Caenorhabditis elegans serr-1, L-serine ammonia-lyase

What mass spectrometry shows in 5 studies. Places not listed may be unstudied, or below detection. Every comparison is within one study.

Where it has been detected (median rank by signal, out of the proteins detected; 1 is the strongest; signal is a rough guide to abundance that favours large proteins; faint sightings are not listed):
whole animal; no. 2900 of 5000 (3 studies, 2500 to 3600)

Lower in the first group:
single whole adult Caenorhabditis elegans worms; adult day 10 vs adult day 1: 2× (n=10)
single whole adult Caenorhabditis elegans worms; adult day 10 vs adult day 5: 1.6× (n=10)
insoluble fraction of lysate from non-synchronized hsp-17 deletion Caenorhabditis elegans heated at 37 °C; added Sip1 vs no added chaperone: 1.6× (n=4)

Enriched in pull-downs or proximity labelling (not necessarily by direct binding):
antiserum co-immunoprecipitations from lysate of mixed-stage Caenorhabditis elegans worms; Sip1 pull-down vs pre-immune serum control, at 20 °C: quantified only in Sip1 20 °C (n=3)